Chlorocebus sabaeus TRNT1 (tRNA nucleotidyl transferase 1)

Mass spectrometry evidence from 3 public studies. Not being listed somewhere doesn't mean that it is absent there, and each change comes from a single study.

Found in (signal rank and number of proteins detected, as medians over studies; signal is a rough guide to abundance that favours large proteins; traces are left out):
* Vero E6 cells (Chlorocebus sabaeus with Severe acute respiratory syndrome coronavirus 2)	#2300 of 5300 (2 studies, 2100 to 2400)
* Vero E6 cells	#2500 of 6100 (1 study)
* COS-7 cells	#3700 of 7900 (1 study)